# EF_0202 (pyridoxal kinase) in Enterococcus faecalis

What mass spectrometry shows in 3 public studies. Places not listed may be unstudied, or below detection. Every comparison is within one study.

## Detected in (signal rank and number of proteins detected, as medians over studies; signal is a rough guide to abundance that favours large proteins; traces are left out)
• cultured cells; #850 of 1700 (2 studies, 770 to 940)

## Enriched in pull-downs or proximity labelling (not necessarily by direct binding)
• probe-labelled Enterococcus faecalis V583 cells, avidin pull-down; probe A-PM-P1 10 µM vs DMSO: 8.4-fold (n=4)
• probe-labelled Enterococcus faecalis V583 cells, avidin pull-down; probe A-PM-P1 50 µM vs DMSO: 44-fold (n=3)
• probe-labelled Enterococcus faecalis V583 cells, avidin pull-down; probe A-PM-P2 50 µM vs DMSO: 2.9-fold (n=4)